## Homo sapiens SCN5A, Sodium channel protein type 5 subunit alpha

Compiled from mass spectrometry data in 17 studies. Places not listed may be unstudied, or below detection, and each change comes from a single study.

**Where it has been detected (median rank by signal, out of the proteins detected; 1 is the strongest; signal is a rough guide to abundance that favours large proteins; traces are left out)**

* cardiac organoids [#1200 of 6600 (1 study)]
* interventricular septum [#1200 of 5400 (1 study)]
* cerebellum [#1900 of 3900 (1 study)]
* heart left ventricle [#2700 of 6800 (2 studies, 2400 to 3000)]
* left atrium [#2700 of 5300 (1 study)]
* frontal cortex [#2400 of 3700 (1 study)]
* brain [#2400 of 3800 (1 study)]
* parietal cortex [#2400 of 3700 (1 study)]
* right atrium [#2900 of 5200 (2 studies)]
* KM12C cells [#3300 of 6800 (1 study)]
* temporal lobe [#2500 of 3800 (1 study)]
* left ventricle [#3100 of 5600 (2 studies, 2500 to 3800)]
* heart [#2800 of 4200 (1 study)]
* SW620 cells [#3800 of 7300 (2 studies, 2200 to 5400)]
* myocardium [#3500 of 6000 (1 study)]
* iPSC-derived cardiomyocytes [#3700 of 6000 (1 study)]
* KM12SM cells [#3900 of 6700 (1 study)]

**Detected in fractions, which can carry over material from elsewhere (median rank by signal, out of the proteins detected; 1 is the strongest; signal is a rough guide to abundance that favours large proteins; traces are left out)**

* iPSC-derived cardiac fibroblast matrix, decellularized extracellular matrix [#390 of 5700 (1 study)]

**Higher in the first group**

* pro-fibrotic conditions (no bFGF, higher seeding density) vs control (bFGF) [decellularized extracellular matrix deposited by iPSC-derived cardiac fibroblasts]: 3.8-fold (n=3)
* palbociclib (7 days) vs DMSO, in serum-containing medium [human MDA-MB-231 breast cancer cells]: 1.5-fold (n=2)
* palbociclib (7 days) vs DMSO, serum-free medium for the last 24 h [human MDA-MB-231 breast cancer cells]: 1.4-fold (n=3)

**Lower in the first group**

* differentiation day 1 (24 h) vs proliferating myoblasts (day -1) [immortalized human KM155C25 skeletal muscle satellite cells]: 1.4-fold (n=3)
* differentiation day 2 (48 h) vs proliferating myoblasts (day -1) [immortalized human KM155C25 skeletal muscle satellite cells]: 1.4-fold (n=3)

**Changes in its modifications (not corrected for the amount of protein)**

* K442 ubiquitylation (GlyGly on lysine) (Q14524): atrial fibrillation vs sinus rhythm [left atrial appendage tissue of patients undergoing cardiac valve surgery]: 2.4-fold higher (n=3)
* K443 ubiquitylation (GlyGly on lysine) (Q14524): atrial fibrillation vs sinus rhythm [left atrial appendage tissue of patients undergoing cardiac valve surgery]: 3.2-fold higher (n=3)